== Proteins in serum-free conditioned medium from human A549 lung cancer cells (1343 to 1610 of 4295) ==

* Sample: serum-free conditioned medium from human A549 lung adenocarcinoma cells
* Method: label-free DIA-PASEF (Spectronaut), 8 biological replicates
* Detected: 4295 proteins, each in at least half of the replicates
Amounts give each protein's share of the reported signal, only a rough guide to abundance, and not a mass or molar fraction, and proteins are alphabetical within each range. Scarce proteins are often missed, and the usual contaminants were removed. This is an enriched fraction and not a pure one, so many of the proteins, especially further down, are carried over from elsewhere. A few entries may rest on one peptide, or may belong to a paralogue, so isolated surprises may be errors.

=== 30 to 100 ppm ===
AASDHPPT (L-aminoadipate-semialdehyde dehydrogenase-phosphopantetheinyl transferase): known location: cytoplasm and cytosol; ABCE1 (ATP-binding cassette sub-family E member 1): known location: cytoplasm and mitochondrion; ACAN (Aggrecan core protein): known location: secreted and extracellular space; ACHE (Acetylcholinesterase): known location: synapse and secreted; ACTL6A (Actin-like protein 6A): known location: nucleus; ADAM15 (Disintegrin and metalloproteinase domain-containing protein 15): known location: endomembrane system and cell junction; ADAMTS13 (A disintegrin and metalloproteinase with thrombospondin motifs 13): known location: secreted; AGFG1 (Arf-GAP domain and FG repeat-containing protein 1): known location: nucleus and cytoplasmic vesicle; AGR2 (Anterior gradient protein 2 homolog): known location: secreted and endoplasmic reticulum; AIMP1 (Aminoacyl tRNA synthase complex-interacting multifunctional protein 1): known location: nucleus and cytoplasm; AK1 (Adenylate kinase isoenzyme 1): known location: cytoplasm; AKAP12 (A-kinase anchor protein 12): known location: cytoplasm and cell cortex; ALDH16A1 (Aldehyde dehydrogenase family 16 member A1); ALDH2 (Aldehyde dehydrogenase, mitochondrial): known location: mitochondrion; ANP32E (Acidic leucine-rich nuclear phosphoprotein 32 family member E): known location: cytoplasm and nucleus; AP1G1 (AP-1 complex subunit gamma-1): known location: Golgi and cytoplasmic vesicle; AP1M1 (AP-1 complex subunit mu-1): known location: Golgi and cytoplasmic vesicle; AP2A1 (AP-2 complex subunit alpha-1): known location: cell membrane and membrane; AP2A2 (AP-2 complex subunit alpha-2): known location: cell membrane and membrane; APOE (Apolipoprotein E): known location: secreted and extracellular space.
ARHGAP1 (Rho GTPase-activating protein 1): known location: cytoplasm; ASPH (Aspartyl/asparaginyl beta-hydroxylase): known location: endoplasmic reticulum and sarcoplasmic reticulum membrane; ATP1B3 (Sodium/potassium-transporting ATPase subunit beta-3): known location: apical cell membrane and basolateral cell membrane; ATP6V1B2 (V-type proton ATPase subunit B, brain isoform): known location: apical cell membrane and melanosome; B4GALT5 (Beta-1,4-galactosyltransferase 5): known location: Golgi; BAX (Apoptosis regulator BAX): known location: mitochondrion and cytoplasm; BCAT2 (Branched-chain-amino-acid aminotransferase, mitochondrial): known location: mitochondrion; BCCIP (BRCA2 and CDKN1A-interacting protein): known location: nucleus and cytoplasm; BDNF (Neurotrophic factor BDNF precursor form): known location: secreted; BPNT1 (3'(2'),5'-bisphosphate nucleotidase 1); C11orf54 (Ester hydrolase C11orf54): known location: nucleus and cytoplasm; CD2AP (CD2-associated protein): known location: cytoplasm and cytoskeleton; CDC34 (Ubiquitin-conjugating enzyme E2 R1): known location: cytoplasm and nucleus; CDH10 (Cadherin-10): known location: cell membrane; CES1 (Liver carboxylesterase 1): known location: endoplasmic reticulum and cytoplasm; CFB (Complement factor B): known location: secreted and cell surface; CHMP3 (Charged multivesicular body protein 3): known location: cytoplasm and cytosol; CIAO1 (Probable cytosolic iron-sulfur protein assembly protein CIAO1): known location: cytoplasm; CLNS1A (Methylosome subunit pICln): known location: cytoplasm and cytosol; CLPP (ATP-dependent Clp protease proteolytic subunit, mitochondrial): known location: mitochondrion.
CLUH (Clustered mitochondria protein homolog): known location: cytoplasm and cytoplasmic granule; CNTNAP3 (Contactin-associated protein-like 3): known location: cell membrane and secreted; COL6A2 (Collagen alpha-2(VI) chain): known location: secreted and extracellular space; COLGALT1 (Procollagen galactosyltransferase 1): known location: endoplasmic reticulum; COPB1 (Coatomer subunit beta): known location: cytoplasm and Golgi; CPD (Carboxypeptidase D): known location: cell membrane; CPNE1 (Copine-1): known location: nucleus and cytoplasm; CPSF6 (Cleavage and polyadenylation specificity factor subunit 6): known location: nucleus and nucleoplasm; CRTAP (Cartilage-associated protein): known location: secreted and extracellular space; CTSH (Pro-cathepsin H): known location: lysosome; CXCL2 (C-X-C motif chemokine 2): known location: secreted; DBNL (Drebrin-like protein): known location: cytoplasm and cytoskeleton; DCTN3 (Dynactin subunit 3): known location: cytoplasm and cytoskeleton; DCXR (L-xylulose reductase): known location: membrane; DDRGK1 (DDRGK domain-containing protein 1): known location: endoplasmic reticulum; DDX17 (Probable ATP-dependent RNA helicase DDX17): known location: nucleus and nucleolus; DDX3X (ATP-dependent RNA helicase DDX3X): known location: cell membrane and nucleus; DDX42 (ATP-dependent RNA helicase DDX42): known location: cytoplasm and nucleus; DDX6 (Probable ATP-dependent RNA helicase DDX6): known location: cytoplasm and p-body; DKK3 (Dickkopf-related protein 3): known location: secreted.
DNAAF10 (Dynein axonemal assembly factor 10): known location: dynein axonemal particle; DPP9 (Dipeptidyl peptidase 9): known location: cytoplasm and cytosol; DSC2 (Desmocollin-2): known location: cell membrane and cell junction; DUSP3 (Dual specificity protein phosphatase 3): known location: nucleus and cytoplasm; DYNLL1 (Dynein light chain 1, cytoplasmic): known location: cytoplasm and cytoskeleton; EDIL3 (EGF-like repeat and discoidin I-like domain-containing protein 3): known location: secreted; EEF1E1 (Eukaryotic translation elongation factor 1 epsilon-1): known location: cytoplasm and cytosol; EHD2 (EH domain-containing protein 2): known location: cell membrane and membrane; EHD3 (EH domain-containing protein 3): known location: recycling endosome membrane and cell membrane; EIF4G1 (Eukaryotic translation initiation factor 4 gamma 1): known location: cytoplasm and nucleus; ELAC2 (Zinc phosphodiesterase ELAC protein 2): known location: mitochondrion and nucleus; EMG1 (Ribosomal RNA small subunit methyltransferase NEP1): known location: nucleus and nucleolus; EML2 (Echinoderm microtubule-associated protein-like 2): known location: cytoplasm and cytoskeleton; ENOPH1 (Enolase-phosphatase E1): known location: cytoplasm and nucleus; ENSA (Alpha-endosulfine): known location: cytoplasm; EPHA7 (Ephrin type-A receptor 7): known location: cell membrane; EPHB4 (Ephrin type-B receptor 4): known location: cell membrane; ERAP1 (Endoplasmic reticulum aminopeptidase 1): known location: endoplasmic reticulum; ERO1A (ERO1-like protein alpha): known location: endoplasmic reticulum and Golgi; ESYT1 (Extended synaptotagmin-1): known location: endoplasmic reticulum and cell membrane.
F13A1 (Coagulation factor XIII A chain): known location: cytoplasm and secreted; FABP5 (Fatty acid-binding protein 5): known location: cytoplasm and nucleus; FAM20B (Glycosaminoglycan xylosylkinase): known location: Golgi; FAM50A (Protein FAM50A): known location: nucleus; FEN1 (Flap endonuclease 1): known location: nucleus and nucleolus; FHL2 (Four and a half LIM domains protein 2): known location: cytoplasm and nucleus; FKBP9 (Peptidyl-prolyl cis-trans isomerase FKBP9): known location: endoplasmic reticulum; FLRT3 (Leucine-rich repeat transmembrane protein FLRT3): known location: cell membrane and presynaptic cell membrane; FURIN (Furin): known location: Golgi and cell membrane; GALK1 (Galactokinase); GART (Trifunctional purine biosynthetic protein adenosine-3); GATD3 (Glutamine amidotransferase-like class 1 domain-containing protein 3, mitochondrial): known location: mitochondrion; GFPT2 (Glutamine--fructose-6-phosphate aminotransferase [isomerizing] 2); GLCE (D-glucuronyl C5-epimerase): known location: Golgi; GLTP (Glycolipid transfer protein): known location: cytoplasm; GNAI3 (Guanine nucleotide-binding protein G(i) subunit alpha-3): known location: cytoplasm and cell membrane; GNPTG (N-acetylglucosamine-1-phosphotransferase subunit gamma): known location: secreted and Golgi; GOLM2 (Protein GOLM2): known location: membrane; GPRIN1 (G protein-regulated inducer of neurite outgrowth 1): known location: cell membrane and cell projection; GRPEL1 (GrpE protein homolog 1, mitochondrial): known location: mitochondrion.
GSTZ1 (Maleylacetoacetate isomerase): known location: cytoplasm; HAT1 (Histone acetyltransferase type B catalytic subunit): known location: nucleus and mitochondrion; HCFC1 (Host cell factor 1): known location: cytoplasm and nucleus; HERC4 (Probable E3 ubiquitin-protein ligase HERC4): known location: cytoplasm and cytosol; HGS (Hepatocyte growth factor-regulated tyrosine kinase substrate): known location: cytoplasm and early endosome membrane; HMOX1 (Heme oxygenase 1): known location: endoplasmic reticulum; HNRNPH3 (Heterogeneous nuclear ribonucleoprotein H3): known location: nucleus; HNRNPUL2 (Heterogeneous nuclear ribonucleoprotein U-like protein 2): known location: nucleus; HTRA3 (Serine protease HTRA3): known location: secreted; HYPK (Huntingtin-interacting protein K): known location: nucleus and cytoplasm; IL13RA1 (Interleukin-13 receptor subunit alpha-1): known location: membrane; IL6ST (Interleukin-6 receptor subunit beta): known location: cell membrane and secreted; IMPDH1 (Inosine-5'-monophosphate dehydrogenase 1): known location: cytoplasm and nucleus; IMUP (Immortalization up-regulated protein): known location: nucleus; INSL4 (Early placenta insulin-like peptide): known location: secreted; IPO5 (Importin-5): known location: cytoplasm and nucleus; IPO9 (Importin-9): known location: cytoplasm and nucleus; JAG1 (Protein jagged-1): known location: membrane and cell membrane; KIF23 (Kinesin-like protein KIF23): known location: nucleus and cytoplasm; LAMP2 (Lysosome-associated membrane glycoprotein 2): known location: lysosome and endosome membrane.
LAP3 (Cytosol aminopeptidase): known location: cytoplasm; LARS1 (Leucine--tRNA ligase, cytoplasmic): known location: cytoplasm; LIN7A (Protein lin-7 homolog A): known location: cell membrane and basolateral cell membrane; LRRC59 (Leucine-rich repeat-containing protein 59): known location: microsome membrane and endoplasmic reticulum; LSM12 (Protein LSM12): known location: cytoplasm; LSM6 (U6 snRNA-associated Sm-like protein LSm6): known location: cytoplasm and nucleus; MAPRE2 (Microtubule-associated protein RP/EB family member 2): known location: cytoplasm and cytoskeleton; MARS1 (Methionine--tRNA ligase, cytoplasmic): known location: cytoplasm and cytosol; MATR3 (Matrin-3): known location: nucleus; MCM3 (DNA replication licensing factor MCM3): known location: nucleus and chromosome; MCM4 (DNA replication licensing factor MCM4): known location: nucleus and chromosome; MCM7 (DNA replication licensing factor MCM7): known location: nucleus and chromosome; MDP1 (Magnesium-dependent phosphatase 1); MGAT5 (Alpha-1,6-mannosylglycoprotein 6-beta-N-acetylglucosaminyltransferase A): known location: Golgi and secreted; MICA (MHC class I polypeptide-related sequence A): known location: cell membrane and cytoplasm; MICB (MHC class I polypeptide-related sequence B): known location: cell membrane; MMP7 (Matrilysin): known location: secreted and extracellular space; MOB1B/MOB1A (MOB kinase activator 1B): known location: cytoplasm and nucleus; MOB4 (MOB-like protein phocein): known location: cytoplasm and perinuclear region; MOCS2 (Molybdopterin synthase sulfur carrier subunit): known location: cytoplasm and cytosol.
MPST (3-mercaptopyruvate sulfurtransferase): known location: cytoplasm and mitochondrion; MRC2 (C-type mannose receptor 2): known location: membrane; MRPL12 (Large ribosomal subunit protein bL12m): known location: mitochondrion; MRTO4 (mRNA turnover protein 4 homolog): known location: nucleus and nucleolus; MT2A/MT1G/MT1X (Metallothionein-2); MTREX (Exosome RNA helicase MTR4): known location: nucleus and nucleoplasm; MYCBP (c-Myc-binding protein): known location: cytoplasm and nucleus; MYEF2 (Myelin expression factor 2): known location: nucleus; MYH10 (Myosin-10): known location: cell projection and lamellipodium; MYRF (Myelin regulatory factor): known location: endoplasmic reticulum and nucleus; NCBP1 (Nuclear cap-binding protein subunit 1): known location: nucleus and cytoplasm; NME2P1 (Putative nucleoside diphosphate kinase); NME4 (Nucleoside diphosphate kinase, mitochondrial): known location: mitochondrion; NPLOC4 (Nuclear protein localization protein 4 homolog): known location: cytoplasm and cytosol; NUDT4B (Diphosphoinositol polyphosphate phosphohydrolase NUDT4B): known location: cytoplasm; OCIAD1 (OCIA domain-containing protein 1): known location: endosome; OGN (Mimecan): known location: secreted and extracellular space; OLFM1 (Noelin): known location: secreted and synapse; OS9 (Protein OS-9): known location: endoplasmic reticulum; OSMR (Oncostatin-M-specific receptor subunit beta): known location: membrane.
P3H1 (Prolyl 3-hydroxylase 1): known location: endoplasmic reticulum and secreted; PAIP1 (Polyadenylate-binding protein-interacting protein 1): known location: cytoplasm; PDCD10 (Programmed cell death protein 10): known location: cytoplasm and Golgi; PFDN6 (Prefoldin subunit 6); PFKM (ATP-dependent 6-phosphofructokinase, muscle type): known location: cytoplasm; PGM2L1 (Glucose 1,6-bisphosphate synthase): known location: cytoplasm and cytosol; PLP2 (Proteolipid protein 2): known location: membrane; PODXL2 (Podocalyxin-like protein 2): known location: membrane; PON2 (Serum paraoxonase/arylesterase 2): known location: membrane; PPA2 (Inorganic pyrophosphatase 2, mitochondrial): known location: mitochondrion; PPP2R1B (Serine/threonine-protein phosphatase 2A 65 kDa regulatory subunit A beta isoform); PPP3CC (Serine/threonine-protein phosphatase 2B catalytic subunit gamma isoform): known location: mitochondrion; PPP4C (Serine/threonine-protein phosphatase 4 catalytic subunit): known location: cytoplasm and nucleus; PRKACA (cAMP-dependent protein kinase catalytic subunit alpha): known location: cytoplasm and cell membrane; PRKDC (DNA-dependent protein kinase catalytic subunit): known location: nucleus and nucleolus; PRNP (Major prion protein): known location: cell membrane and Golgi; PSMC2 (26S proteasome regulatory subunit 7): known location: cytoplasm; PSMC6 (26S proteasome regulatory subunit 10B): known location: cytoplasm and nucleus; PSMD7 (26S proteasome non-ATPase regulatory subunit 7); PSME3 (Proteasome activator complex subunit 3): known location: nucleus and cytoplasm.
PSMG2 (Proteasome assembly chaperone 2): known location: nucleus; PSPC1 (Paraspeckle component 1): known location: nucleus and nucleolus; PTGFRN (Prostaglandin F2 receptor negative regulator): known location: endoplasmic reticulum and Golgi; PTPN11 (Tyrosine-protein phosphatase non-receptor type 11): known location: cytoplasm and nucleus; PTPN13 (Tyrosine-protein phosphatase non-receptor type 13): known location: cytoplasm and cytoskeleton; PTRHD1 (Putative peptidyl-tRNA hydrolase PTRHD1); PWP1 (Periodic tryptophan protein 1 homolog): known location: nucleus and nucleolus; PXDN (Peroxidasin homolog): known location: secreted and extracellular space; PYCARD (Apoptosis-associated speck-like protein containing a CARD): known location: cytoplasm and inflammasome; PYM1 (Partner of Y14 and mago): known location: cytoplasm and nucleus; QARS1 (Glutamine--tRNA ligase): known location: cytoplasm and cytosol; QSOX2 (Sulfhydryl oxidase 2): known location: membrane and secreted; RACGAP1 (Rac GTPase-activating protein 1): known location: nucleus and cytoplasm; RAP2B (Ras-related protein Rap-2b): known location: recycling endosome membrane; RBX1 (E3 ubiquitin-protein ligase RBX1): known location: cytoplasm and nucleus; RCN2 (Reticulocalbin-2): known location: endoplasmic reticulum; RFC5 (Replication factor C subunit 5): known location: nucleus; RPL13 (Large ribosomal subunit protein eL13): known location: cytoplasm; RPL27 (Large ribosomal subunit protein eL27): known location: cytoplasm and cytosol; RPL27A (Large ribosomal subunit protein uL15): known location: cytoplasm.
RPL30 (Large ribosomal subunit protein eL30): known location: cytoplasm; RPL31 (Large ribosomal subunit protein eL31): known location: cytoplasm; RPL7A (Large ribosomal subunit protein eL8): known location: cytoplasm; RPRD1B (Regulation of nuclear pre-mRNA domain-containing protein 1B): known location: nucleus; RPS19 (Small ribosomal subunit protein eS19): known location: cytoplasm and nucleus; RPS27L (Ribosomal protein eS27-like); RSU1 (Ras suppressor protein 1); S100A3 (Protein S100-A3): known location: cytoplasm; SCRN2 (Secernin-2); SEC13 (Protein SEC13 homolog): known location: cytoplasmic vesicle and copii-coated vesicle membrane; SEC24C (Protein transport protein Sec24C): known location: cytoplasmic vesicle and copii-coated vesicle membrane; SELENBP1 (Methanethiol oxidase): known location: nucleus and cytoplasm; SERPINA3 (Alpha-1-antichymotrypsin): known location: secreted; SERPINB6 (Serpin B6): known location: cytoplasm; SERPINF1 (Pigment epithelium-derived factor): known location: secreted and melanosome; SERPINI1 (Neuroserpin): known location: secreted and cytoplasmic vesicle; SETD7 (Histone-lysine N-methyltransferase SETD7): known location: nucleus and chromosome; SF3A3 (Splicing factor 3A subunit 3): known location: nucleus; SF3B1 (Splicing factor 3B subunit 1): known location: nucleus; SHTN1 (Shootin-1): known location: perikaryon and cell projection.
SIRPA (Tyrosine-protein phosphatase non-receptor type substrate 1): known location: membrane; SLC1A5 (Neutral amino acid transporter B(0)): known location: cell membrane and melanosome; SLTM (SAFB-like transcription modulator): known location: nucleus; SMAD4 (Mothers against decapentaplegic homolog 4): known location: cytoplasm and nucleus; SMOC2 (SPARC-related modular calcium-binding protein 2): known location: secreted and extracellular space; SNCA (Alpha-synuclein): known location: cytoplasm and membrane; SNRNP200 (U5 small nuclear ribonucleoprotein 200 kDa helicase): known location: nucleus; SNRPD1 (Small nuclear ribonucleoprotein Sm D1): known location: cytoplasm and cytosol; SNRPE (Small nuclear ribonucleoprotein E): known location: cytoplasm and cytosol; SNX6 (Sorting nexin-6): known location: early endosome and early endosome membrane; SOD2 (Superoxide dismutase [Mn], mitochondrial): known location: mitochondrion; SORL1 (Sortilin-related receptor): known location: Golgi and endosome membrane; SPAG7 (Sperm-associated antigen 7): known location: nucleus; SPP2 (Secreted phosphoprotein 24): known location: secreted; SPRYD4 (SPRY domain-containing protein 4); SRP9 (Signal recognition particle 9 kDa protein): known location: cytoplasm; SRRT (Serrate RNA effector molecule homolog): known location: nucleus and nucleoplasm; ST8SIA4 (CMP-N-acetylneuraminate-poly-alpha-2,8-sialyltransferase): known location: Golgi and secreted; STX7 (Syntaxin-7): known location: early endosome membrane; SUMF2 (Inactive C-alpha-formylglycine-generating enzyme 2): known location: endoplasmic reticulum.
SWAP70 (Switch-associated protein 70): known location: cytoplasm and cell membrane; TATDN1 (Deoxyribonuclease TATDN1): known location: nucleus; TDRD3 (Tudor domain-containing protein 3): known location: cytoplasm and nucleus; TGOLN2 (Trans-Golgi network integral membrane protein 2): known location: cell membrane and Golgi; TIGAR (Fructose-2,6-bisphosphatase TIGAR): known location: cytoplasm and nucleus; TIMM13 (Mitochondrial import inner membrane translocase subunit Tim13): known location: mitochondrion; TNFRSF1A (Tumor necrosis factor receptor superfamily member 1A): known location: cell membrane and Golgi; TNKS1BP1 (182 kDa tankyrase-1-binding protein): known location: nucleus and cytoplasm; TRAPPC3 (Trafficking protein particle complex subunit 3): known location: Golgi and endoplasmic reticulum; TSPAN4 (Tetraspanin-4): known location: cell membrane; U2AF2 (Splicing factor U2AF 65 kDa subunit): known location: nucleus; UBA3 (NEDD8-activating enzyme E1 catalytic subunit); UBE2D2 (Ubiquitin-conjugating enzyme E2 D2); UBE2Z (Ubiquitin-conjugating enzyme E2 Z): known location: cytoplasm and nucleus; UCHL5 (Ubiquitin carboxyl-terminal hydrolase isozyme L5): known location: cytoplasm and nucleus; UFC1 (Ubiquitin-fold modifier-conjugating enzyme 1); UGGT1 (UDP-glucose:glycoprotein glucosyltransferase 1): known location: endoplasmic reticulum; USO1 (General vesicular transport factor p115): known location: cytoplasm and cytosol; USP7 (Ubiquitin carboxyl-terminal hydrolase 7): known location: nucleus and cytoplasm; VARS1 (Valine--tRNA ligase).
VAV2 (Guanine nucleotide exchange factor VAV2); VCAM1 (Vascular cell adhesion protein 1): known location: cell membrane and secreted; VWA1 (von Willebrand factor A domain-containing protein 1): known location: secreted and extracellular space; XPOT (Exportin-T): known location: nucleus and cytoplasm; XRN2 (5'-3' exoribonuclease 2): known location: nucleus and nucleolus; YAP1 (Transcriptional coactivator YAP1): known location: cytoplasm and nucleus; YKT6 (Synaptobrevin homolog YKT6): known location: cytoplasm and cytosol; ZNRD2 (Protein ZNRD2): known location: cytoplasm.